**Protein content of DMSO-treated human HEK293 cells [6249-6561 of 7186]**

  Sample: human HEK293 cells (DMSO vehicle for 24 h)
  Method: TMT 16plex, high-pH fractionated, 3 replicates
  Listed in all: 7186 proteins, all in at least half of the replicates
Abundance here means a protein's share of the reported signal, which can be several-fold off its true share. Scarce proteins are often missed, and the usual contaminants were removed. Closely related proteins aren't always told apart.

| Rank | Gene name | Protein | Share (ppm) |
| --- | --- | --- | --- |
| 6249 | TRDMT1 | tRNA (cytosine(38)-C(5))-methyltransferase | 12 |
| 6250 | NR2F6 | Nuclear receptor subfamily 2 group F member 6 | 12 |
| 6251 | ITGA7 | Integrin alpha-7 | 12 |
| 6252 | USP6NL | USP6 N-terminal-like protein | 12 |
| 6253 | ATF1 | Cyclic AMP-dependent transcription factor ATF-1 | 12 |
| 6254 | DNAJB2 | DnaJ homolog subfamily B member 2 | 12 |
| 6255 | MTERF4 | Transcription termination factor 4, mitochondrial | 12 |
| 6256 | EHD3 | EH domain-containing protein 3 | 12 |
| 6257 | NPHP3 | Nephrocystin-3 | 12 |
| 6258 | ITPKA | Inositol-trisphosphate 3-kinase A | 12 |
| 6259 | FAM32A | Protein FAM32A | 12 |
| 6260 | SKA2 | Spindle and kinetochore-associated protein 2 | 12 |
| 6261 | POU3F2 | POU domain, class 3, transcription factor 2 | 12 |
| 6262 | SNRNP48 | U11/U12 small nuclear ribonucleoprotein 48 kDa protein | 12 |
| 6263 | COMMD2 | COMM domain-containing protein 2 | 12 |
| 6264 | WIPF3 | WAS/WASL-interacting protein family member 3 | 12 |
| 6265 | MSANTD2 | Myb/SANT-like DNA-binding domain-containing protein 2 | 11 |
| 6266 | FBH1 | F-box DNA helicase 1 | 11 |
| 6267 | KANK2 | KN motif and ankyrin repeat domain-containing protein 2 | 11 |
| 6268 | CACNA1F | Voltage-dependent L-type calcium channel subunit alpha-1F | 11 |
| 6269 | STK11IP | Serine/threonine-protein kinase 11-interacting protein | 11 |
| 6270 | TMEM70 | Transmembrane protein 70, mitochondrial | 11 |
| 6271 | NADK | NAD kinase | 11 |
| 6272 | KBTBD2 | Kelch repeat and BTB domain-containing protein 2 | 11 |
| 6273 | CERS1 | Ceramide synthase 1 | 11 |
| 6274 | PRAF2 | PRA1 family protein 2 | 11 |
| 6275 | ATXN1L | Ataxin-1-like | 11 |
| 6276 | B4GALT7 | Beta-1,4-galactosyltransferase 7 | 11 |
| 6277 | SMYD2 | N-lysine methyltransferase SMYD2 | 11 |
| 6278 | EPHX4 | Epoxide hydrolase 4 | 11 |
| 6279 | SLC23A2 | Solute carrier family 23 member 2 | 11 |
| 6280 | RAD17 | Cell cycle checkpoint protein RAD17 | 11 |
| 6281 | FMNL3 | Formin-like protein 3 | 11 |
| 6282 | YAE1 | Protein YAE1 homolog | 11 |
| 6283 | SKP2 | S-phase kinase-associated protein 2 | 11 |
| 6284 | PLAUR | Urokinase plasminogen activator surface receptor | 11 |
| 6285 | GNAZ | Guanine nucleotide-binding protein G(z) subunit alpha | 11 |
| 6286 | TMEM168 | Transmembrane protein 168 | 11 |
| 6287 | ZNF593 | Zinc finger protein 593 | 11 |
| 6288 | DLGAP4 | Disks large-associated protein 4 | 11 |
| 6289 | PAG1 | Phosphoprotein associated with glycosphingolipid-enriched microdomains 1 | 11 |
| 6290 | COQ6 | Ubiquinone biosynthesis monooxygenase COQ6, mitochondrial | 11 |
| 6291 | SINHCAF | SIN3-HDAC complex-associated factor | 11 |
| 6292 | C11orf54 | Ester hydrolase C11orf54 | 11 |
| 6293 | ERCC6 | DNA excision repair protein ERCC-6 | 11 |
| 6294 | KDM4B | Lysine-specific demethylase 4B | 11 |
| 6295 | LRCH4 | Leucine-rich repeat and calponin homology domain-containing protein 4 | 11 |
| 6296 | MDK | Midkine | 11 |
| 6297 | SLC15A4 | Solute carrier family 15 member 4 | 11 |
| 6298 | SETD6 | N-lysine methyltransferase SETD6 | 11 |
| 6299 | SNX14 | Sorting nexin-14 | 11 |
| 6300 | MZT2B/MZT2A | Mitotic-spindle organizing protein 2B | 11 |
| 6301 | MT-ND2 | NADH-ubiquinone oxidoreductase chain 2 | 11 |
| 6302 | ST7 | Suppressor of tumorigenicity 7 protein | 11 |
| 6303 | HSCB | Iron-sulfur cluster co-chaperone protein HscB | 11 |
| 6304 | PCDH7 | Protocadherin-7 | 11 |
| 6305 | FPGT | Fucose-1-phosphate guanylyltransferase | 11 |
| 6306 | FERRY3 | Ferry endosomal RAB5 effector complex subunit 3 | 11 |
| 6307 | CHRAC1 | Chromatin accessibility complex protein 1 | 11 |
| 6308 | RAB38 | Ras-related protein Rab-38 | 11 |
| 6309 | FCHSD2 | F-BAR and double SH3 domains protein 2 | 11 |
| 6310 | TUT1 | Speckle targeted PIP5K1A-regulated poly(A) polymerase | 11 |
| 6311 | RMDN2 | Regulator of microtubule dynamics protein 2 | 11 |
| 6312 | ARID4A | AT-rich interactive domain-containing protein 4A | 11 |
| 6313 | ELMO1 | Engulfment and cell motility protein 1 | 11 |
| 6314 | C9orf72 | Guanine nucleotide exchange factor C9orf72 | 11 |
| 6315 | DOHH | Deoxyhypusine hydroxylase | 11 |
| 6316 | PNPLA8 | Calcium-independent phospholipase A2-gamma | 11 |
| 6317 | YAF2 | YY1-associated factor 2 | 11 |
| 6318 | CCDC90B | Coiled-coil domain-containing protein 90B, mitochondrial | 11 |
| 6319 | TRAPPC14 | Trafficking protein particle complex subunit 14 | 11 |
| 6320 | MYADM | Myeloid-associated differentiation marker | 11 |
| 6321 | TNFRSF10B | Tumor necrosis factor receptor superfamily member 10B | 11 |
| 6322 | ACTR5 | Actin-related protein 5 | 11 |
| 6323 | MAPKAPK5 | MAP kinase-activated protein kinase 5 | 11 |
| 6324 | TBC1D22B | TBC1 domain family member 22B | 11 |
| 6325 | SIK3 | Serine/threonine-protein kinase SIK3 | 11 |
| 6326 | ROR1 | Inactive tyrosine-protein kinase transmembrane receptor ROR1 | 11 |
| 6327 | PNKD | Probable thioesterase PNKD | 11 |
| 6328 | CEBPG | CCAAT/enhancer-binding protein gamma | 11 |
| 6329 | PPM1L | Protein phosphatase 1L | 11 |
| 6330 | NKX2-4/NKX2-1 | Homeobox protein Nkx-2.4 | 11 |
| 6331 | TEX30 | Testis-expressed protein 30 | 11 |
| 6332 | PRR14L | Protein PRR14L | 11 |
| 6333 | SUV39H2 | Histone-lysine N-methyltransferase SUV39H2 | 11 |
| 6334 | PITPNM1 | Membrane-associated phosphatidylinositol transfer protein 1 | 11 |
| 6335 | TBCK | TBC domain-containing protein kinase-like protein | 11 |
| 6336 | DONSON | Protein downstream neighbor of Son | 11 |
| 6337 | CCDC102A | Coiled-coil domain-containing protein 102A | 11 |
| 6338 | LRCH1 | Leucine-rich repeat and calponin homology domain-containing protein 1 | 11 |
| 6339 | RNF126 | E3 ubiquitin-protein ligase RNF126 | 11 |
| 6340 | DIS3L | DIS3-like exonuclease 1 | 11 |
| 6341 | HGH1 | Protein HGH1 homolog | 11 |
| 6342 | PISD | Phosphatidylserine decarboxylase proenzyme, mitochondrial | 11 |
| 6343 | P4HTM | Transmembrane prolyl 4-hydroxylase | 11 |
| 6344 | MBIP | MAP3K12-binding inhibitory protein 1 | 11 |
| 6345 | FLCN | Folliculin | 11 |
| 6346 | SLC35A3 | UDP-N-acetylglucosamine transporter | 11 |
| 6347 | SOX4/SOX12 | Transcription factor SOX-4 | 11 |
| 6348 | HMG20B | SWI/SNF-related matrix-associated actin-dependent regulator of chromatin subfamily E member 1-related | 11 |
| 6349 | BRMS1 | Breast cancer metastasis-suppressor 1 | 11 |
| 6350 | SGPP1 | Sphingosine-1-phosphate phosphatase 1 | 11 |
| 6351 | TLCD3A | TLC domain-containing protein 3A | 11 |
| 6352 | MANBAL | Protein MANBAL | 11 |
| 6353 | MTMR10 | Myotubularin-related protein 10 | 11 |
| 6354 | CD99 | CD99 antigen | 11 |
| 6355 | PPP3CC | Serine/threonine-protein phosphatase 2B catalytic subunit gamma isoform | 11 |
| 6356 | GFOD2 | Glucose-fructose oxidoreductase domain-containing protein 2 | 10 |
| 6357 | MBOAT2 | Membrane-bound glycerophospholipid O-acyltransferase 2 | 10 |
| 6358 | PDE6D | Retinal rod rhodopsin-sensitive cGMP 3',5'-cyclic phosphodiesterase subunit delta | 10 |
| 6359 | NR2C1 | Nuclear receptor subfamily 2 group C member 1 | 10 |
| 6360 | ERICH1 | Glutamate-rich protein 1 | 10 |
| 6361 | PIP5K1A | Phosphatidylinositol 4-phosphate 5-kinase type-1 alpha | 10 |
| 6362 | EEF1AKMT4/EEF1AKMT4-ECE2 | EEF1A lysine methyltransferase 4 | 10 |
| 6363 | MT-CO1 | Cytochrome c oxidase subunit 1 | 10 |
| 6364 | COX7B | Cytochrome c oxidase subunit 7B, mitochondrial | 10 |
| 6365 | PDZD11 | PDZ domain-containing protein 11 | 10 |
| 6366 | SLC22A23 | Solute carrier family 22 member 23 | 10 |
| 6367 | C11orf96 | Uncharacterized protein C11orf96 | 10 |
| 6368 | NUDT16 | U8 snoRNA-decapping enzyme | 10 |
| 6369 | WDR20 | WD repeat-containing protein 20 | 10 |
| 6370 | GORAB | RAB6-interacting golgin | 10 |
| 6371 | CRADD | Death domain-containing protein CRADD | 10 |
| 6372 | HECW2 | E3 ubiquitin-protein ligase HECW2 | 10 |
| 6373 | FANCB | Fanconi anemia group B protein | 10 |
| 6374 | ANKRD40 | Ankyrin repeat domain-containing protein 40 | 10 |
| 6375 | OMA1 | Metalloendopeptidase OMA1, mitochondrial | 10 |
| 6376 | MT-ND4 | NADH-ubiquinone oxidoreductase chain 4 | 10 |
| 6377 | ALKBH8 | tRNA (carboxymethyluridine(34)-5-O)-methyltransferase ALKBH8 | 10 |
| 6378 | DDR1 | Epithelial discoidin domain-containing receptor 1 | 10 |
| 6379 | CCPG1 | Cell cycle progression protein 1 | 10 |
| 6380 | ZFHX3 | Zinc finger homeobox protein 3 | 10 |
| 6381 | AP5Z1 | AP-5 complex subunit zeta-1 | 10 |
| 6382 | MAPK12 | Mitogen-activated protein kinase 12 | 10 |
| 6383 | PNPLA2 | Patatin-like phospholipase domain-containing protein 2 | 10 |
| 6384 | SUOX | Sulfite oxidase, mitochondrial | 10 |
| 6385 | GRPEL2 | GrpE protein homolog 2, mitochondrial | 10 |
| 6386 | AP5M1 | AP-5 complex subunit mu-1 | 10 |
| 6387 | MYO9A | Unconventional myosin-IXa | 10 |
| 6388 | ZCCHC24 | Zinc finger CCHC domain-containing protein 24 | 10 |
| 6389 | LCMT2 | tRNA wybutosine-synthesizing protein 4 | 10 |
| 6390 | MELTF | Melanotransferrin | 10 |
| 6391 | AP5B1 | AP-5 complex subunit beta-1 | 10 |
| 6392 | CHD7 | Chromodomain-helicase-DNA-binding protein 7 | 10 |
| 6393 | FBXO21 | F-box only protein 21 | 10 |
| 6394 | RAP2B | Ras-related protein Rap-2b | 10 |
| 6395 | LYST | Lysosomal-trafficking regulator | 10 |
| 6396 | CDIN1 | CDAN1-interacting nuclease 1 | 10 |
| 6397 | TLCD4 | TLC domain-containing protein 4 | 10 |
| 6398 | ASNSD1 | Asparagine synthetase domain-containing protein 1 | 10 |
| 6399 | VPS13D | Intermembrane lipid transfer protein VPS13D | 10 |
| 6400 | PIGX | GPI alpha-1,4-mannosyltransferase I, stabilizing subunit | 9.9 |
| 6401 | ZNHIT1 | Zinc finger HIT domain-containing protein 1 | 9.9 |
| 6402 | EIF1B | Eukaryotic translation initiation factor 1b | 9.9 |
| 6403 | PRKD3 | Serine/threonine-protein kinase D3 | 9.9 |
| 6404 | HSP90AA4P | Putative heat shock protein HSP 90-alpha A4 | 9.9 |
| 6405 | UBXN2A | UBX domain-containing protein 2A | 9.9 |
| 6406 | HAUS7 | HAUS augmin-like complex subunit 7 | 9.8 |
| 6407 | NAF1 | H/ACA ribonucleoprotein complex non-core subunit NAF1 | 9.8 |
| 6408 | BCL9 | B-cell CLL/lymphoma 9 protein | 9.8 |
| 6409 | FCSK | L-fucose kinase | 9.8 |
| 6410 | PLEKHG2 | Pleckstrin homology domain-containing family G member 2 | 9.8 |
| 6411 | EMC6 | ER membrane protein complex subunit 6 | 9.8 |
| 6412 | LRP1 | Prolow-density lipoprotein receptor-related protein 1 | 9.8 |
| 6413 | DMXL2 | DmX-like protein 2 | 9.8 |
| 6414 | SPRTN | DNA-dependent metalloprotease SPRTN | 9.8 |
| 6415 | DHX32 | Putative pre-mRNA-splicing factor ATP-dependent RNA helicase DHX32 | 9.8 |
| 6416 | SIAE | Sialate O-acetylesterase | 9.8 |
| 6417 | MAST2 | Microtubule-associated serine/threonine-protein kinase 2 | 9.8 |
| 6418 | CCNQ | Cyclin-Q | 9.7 |
| 6419 | MTFR1 | Mitochondrial fission regulator 1 | 9.7 |
| 6420 | SCARF2 | Scavenger receptor class F member 2 | 9.7 |
| 6421 | ADARB1 | Double-stranded RNA-specific editase 1 | 9.7 |
| 6422 | PGAP4 | GPI-N-acetylgalactosamine transferase PGAP4 | 9.7 |
| 6423 | DENND6A | Protein DENND6A | 9.7 |
| 6424 | PIK3C2B | Phosphatidylinositol 4-phosphate 3-kinase C2 domain-containing subunit beta | 9.7 |
| 6425 | NLRX1 | NLR family member X1 | 9.7 |
| 6426 | FERMT1 | Fermitin family homolog 1 | 9.7 |
| 6427 | MLKL | Mixed lineage kinase domain-like protein | 9.7 |
| 6428 | WHR1 | Winged helix repair factor 1 | 9.7 |
| 6429 | TMEM184B | Transmembrane protein 184B | 9.7 |
| 6430 | MTHFSD | Methenyltetrahydrofolate synthase domain-containing protein | 9.7 |
| 6431 | MIGA1 | Mitoguardin 1 | 9.6 |
| 6432 | EME1 | Structure-specific endonuclease subunit EME1 | 9.6 |
| 6433 | LAMA5 | Laminin subunit alpha-5 | 9.6 |
| 6434 | ELOVL4 | Very long chain fatty acid elongase 4 | 9.6 |
| 6435 | SATB1 | DNA-binding protein SATB1 | 9.6 |
| 6436 | FOXC1 | Forkhead box protein C1 | 9.6 |
| 6437 | ELP5 | Elongator complex protein 5 | 9.6 |
| 6438 | TMEM179B | Transmembrane protein 179B | 9.6 |
| 6439 | PLCB1 | 1-phosphatidylinositol 4,5-bisphosphate phosphodiesterase beta-1 | 9.6 |
| 6440 | ALG3 | Dol-P-Man:Man(5)GlcNAc(2)-PP-Dol alpha-1,3-mannosyltransferase | 9.6 |
| 6441 | CACHD1 | VWFA and cache domain-containing protein 1 | 9.5 |
| 6442 | TANK | TRAF family member-associated NF-kappa-B activator | 9.5 |
| 6443 | TUBA4A | Tubulin alpha-4A chain | 9.5 |
| 6444 | TUBB3 | Tubulin beta-3 chain | 9.5 |
| 6445 | ZNF652/ZBTB47 | Zinc finger protein 652 | 9.5 |
| 6446 | JTB | Protein JTB | 9.5 |
| 6447 | CLN6 | Ceroid-lipofuscinosis neuronal protein 6 | 9.5 |
| 6448 | NRF1 | Nuclear respiratory factor 1 | 9.5 |
| 6449 | LARP1B | La-related protein 1B | 9.5 |
| 6450 | WNK2 | Serine/threonine-protein kinase WNK2 | 9.5 |
| 6451 | HELB | DNA helicase B | 9.4 |
| 6452 | RHBDD2 | Rhomboid domain-containing protein 2 | 9.4 |
| 6453 | RHBDD3 | Rhomboid domain-containing protein 3 | 9.4 |
| 6454 | BAD | Bcl2-associated agonist of cell death | 9.4 |
| 6455 | IRF6 | Interferon regulatory factor 6 | 9.4 |
| 6456 | MTSS2 | Protein MTSS 2 | 9.4 |
| 6457 | UBE2G2 | Ubiquitin-conjugating enzyme E2 G2 | 9.4 |
| 6458 | SIRT6 | NAD-dependent protein deacylase sirtuin-6 | 9.4 |
| 6459 | CHMP4A | Charged multivesicular body protein 4a | 9.4 |
| 6460 | CTDNEP1 | CTD nuclear envelope phosphatase 1 | 9.3 |
| 6461 | EPHA4 | Ephrin type-A receptor 4 | 9.3 |
| 6462 | PLCD3 | 1-phosphatidylinositol 4,5-bisphosphate phosphodiesterase delta-3 | 9.3 |
| 6463 | CORO2B | Coronin-2B | 9.3 |
| 6464 | ELF2 | ETS-related transcription factor Elf-2 | 9.3 |
| 6465 | YEATS2 | YEATS domain-containing protein 2 | 9.3 |
| 6466 | MRFAP1 | MORF4 family-associated protein 1 | 9.3 |
| 6467 | PCSK6 | Proprotein convertase subtilisin/kexin type 6 | 9.2 |
| 6468 | ENOX1/ENOX2 | Ecto-NOX disulfide-thiol exchanger 1 | 9.2 |
| 6469 | DTWD2 | tRNA-uridine aminocarboxypropyltransferase 2 | 9.2 |
| 6470 | PHLPP2 | PH domain leucine-rich repeat-containing protein phosphatase 2 | 9.2 |
| 6471 | HELZ2 | 3'-5' exoribonuclease HELZ2 | 9.2 |
| 6472 | ANKRD49 | Ankyrin repeat domain-containing protein 49 | 9.2 |
| 6473 | STX2 | Syntaxin-2 | 9.2 |
| 6474 | DENND1A | DENN domain-containing protein 1A | 9.1 |
| 6475 | GPC3 | Glypican-3 | 9.1 |
| 6476 | PHF20L1 | PHD finger protein 20-like protein 1 | 9.1 |
| 6477 | POLR3G | DNA-directed RNA polymerase III subunit RPC7 | 9.1 |
| 6478 | SNTA1 | Alpha-1-syntrophin | 9.1 |
| 6479 | ZCCHC7 | Zinc finger CCHC domain-containing protein 7 | 9.1 |
| 6480 | TWNK | Twinkle mtDNA helicase | 9.1 |
| 6481 | SH3BP1 | SH3 domain-binding protein 1 | 9.1 |
| 6482 | ORC1 | Origin recognition complex subunit 1 | 9 |
| 6483 | KANK1 | KN motif and ankyrin repeat domain-containing protein 1 | 9 |
| 6484 | DPF1 | Zinc finger protein neuro-d4 | 9 |
| 6485 | NPNT | Nephronectin | 9 |
| 6486 | LAMTOR3 | Ragulator complex protein LAMTOR3 | 9 |
| 6487 | FZD2 | Frizzled-2 | 9 |
| 6488 | UBE2Q2 | Ubiquitin-conjugating enzyme E2 Q2 | 9 |
| 6489 | AP3B2 | AP-3 complex subunit beta-2 | 9 |
| 6490 | ATP8A1 | Phospholipid-transporting ATPase IA | 8.9 |
| 6491 | SELENON | Selenoprotein N | 8.9 |
| 6492 | SH3PXD2B | SH3 and PX domain-containing protein 2B | 8.9 |
| 6493 | ARHGAP27 | Rho GTPase-activating protein 27 | 8.8 |
| 6494 | FITM2 | Acyl-coenzyme A diphosphatase FITM2 | 8.8 |
| 6495 | NRP2 | Neuropilin-2 | 8.8 |
| 6496 | USP46/USP12 | Ubiquitin carboxyl-terminal hydrolase 46 | 8.8 |
| 6497 | KIF18A | Kinesin-like protein KIF18A | 8.8 |
| 6498 | PLEKHF1 | Pleckstrin homology domain-containing family F member 1 | 8.8 |
| 6499 | ATG12 | Ubiquitin-like protein ATG12 | 8.8 |
| 6500 | C3orf33 | Protein C3orf33 | 8.8 |
| 6501 | PLEKHG3 | Pleckstrin homology domain-containing family G member 3 | 8.8 |
| 6502 | POT1 | Protection of telomeres protein 1 | 8.7 |
| 6503 | BCAM | Basal cell adhesion molecule | 8.7 |
| 6504 | MGMT | Methylated-DNA--protein-cysteine methyltransferase | 8.7 |
| 6505 | ACAD8 | Isobutyryl-CoA dehydrogenase, mitochondrial | 8.7 |
| 6506 | DEPDC5 | GATOR1 complex protein DEPDC5 | 8.7 |
| 6507 | DAAM1 | Disheveled-associated activator of morphogenesis 1 | 8.7 |
| 6508 | TLCD1 | TLC domain-containing protein 1 | 8.7 |
| 6509 | ISG20L2 | Interferon-stimulated 20 kDa exonuclease-like 2 | 8.7 |
| 6510 | SLC26A11 | Sodium-independent sulfate anion transporter | 8.7 |
| 6511 | DHRSX | Polyprenol dehydrogenase | 8.7 |
| 6512 | FDX2 | Ferredoxin-2, mitochondrial | 8.6 |
| 6513 | BBS7 | BBSome complex member BBS7 | 8.6 |
| 6514 | ZKSCAN4 | Zinc finger protein with KRAB and SCAN domains 4 | 8.6 |
| 6515 | METTL18 | Histidine protein methyltransferase 1 homolog | 8.6 |
| 6516 | ABHD17A | Alpha/beta hydrolase domain-containing protein 17A | 8.6 |
| 6517 | VANGL1 | Vang-like protein 1 | 8.6 |
| 6518 | SEPTIN5 | Septin-5 | 8.5 |
| 6519 | COMP/THBS4 | Cartilage oligomeric matrix protein | 8.5 |
| 6520 | PI4K2B | Phosphatidylinositol 4-kinase type 2-beta | 8.5 |
| 6521 | HDAC8 | Histone deacetylase 8 | 8.5 |
| 6522 | ITM2C | Integral membrane protein 2C | 8.5 |
| 6523 | C1GALT1C1 | C1GALT1-specific chaperone 1 | 8.5 |
| 6524 | C2orf42 | Uncharacterized protein C2orf42 | 8.5 |
| 6525 | MRPL55 | Large ribosomal subunit protein mL55 | 8.5 |
| 6526 | DCUN1D3 | DCN1-like protein 3 | 8.4 |
| 6527 | LCA5 | Lebercilin | 8.4 |
| 6528 | DMAC2 | Distal membrane-arm assembly complex protein 2 | 8.4 |
| 6529 | ALG8 | Dolichyl pyrophosphate Glc1Man9GlcNAc2 alpha-1,3-glucosyltransferase | 8.4 |
| 6530 | ICE2 | Little elongation complex subunit 2 | 8.4 |
| 6531 | PPP1R13B | Apoptosis-stimulating of p53 protein 1 | 8.4 |
| 6532 | FAAH | Fatty-acid amide hydrolase 1 | 8.4 |
| 6533 | GLRX2 | Glutaredoxin-2, mitochondrial | 8.4 |
| 6534 | GPR108 | Protein GPR108 | 8.3 |
| 6535 | FAM135A | Protein FAM135A | 8.3 |
| 6536 | SEC14L2 | SEC14-like protein 2 | 8.3 |
| 6537 | GON4L | GON-4-like protein | 8.3 |
| 6538 | HOXD11 | Homeobox protein Hox-D11 | 8.3 |
| 6539 | MRPL52 | Large ribosomal subunit protein mL52 | 8.3 |
| 6540 | CRMP1 | Dihydropyrimidinase-related protein 1 | 8.3 |
| 6541 | YY2 | Transcription factor YY2 | 8.3 |
| 6542 | TEDC1 | Tubulin epsilon and delta complex protein 1 | 8.3 |
| 6543 | RXRA/RXRG | Retinoic acid receptor RXR-alpha | 8.3 |
| 6544 | IGSF8 | Immunoglobulin superfamily member 8 | 8.3 |
| 6545 | HEXIM2 | Protein HEXIM2 | 8.3 |
| 6546 | HDAC5 | Histone deacetylase 5 | 8.2 |
| 6547 | TOPORS | E3 ubiquitin-protein ligase Topors | 8.2 |
| 6548 | CCDC61 | Centrosomal protein CCDC61 | 8.2 |
| 6549 | IFT57 | Intraflagellar transport protein 57 homolog | 8.2 |
| 6550 | CLDN1 | Claudin-1 | 8.2 |
| 6551 | CBX4 | E3 SUMO-protein ligase CBX4 | 8.2 |
| 6552 | CFAP410 | Cilia- and flagella-associated protein 410 | 8.2 |
| 6553 | ZSCAN18 | Zinc finger and SCAN domain-containing protein 18 | 8.1 |
| 6554 | CUSTOS | Protein CUSTOS | 8.1 |
| 6555 | FZD7 | Frizzled-7 | 8.1 |
| 6556 | PTOV1 | Prostate tumor-overexpressed gene 1 protein | 8.1 |
| 6557 | TSEN15 | tRNA-splicing endonuclease subunit Sen15 | 8.1 |
| 6558 | SYTL4 | Synaptotagmin-like protein 4 | 8.1 |
| 6559 | KLHL26 | Kelch-like protein 26 | 8.1 |
| 6560 | B4GALT3 | Beta-1,4-galactosyltransferase 3 | 8.1 |
| 6561 | TXNL4B | Thioredoxin-like protein 4B | 8.1 |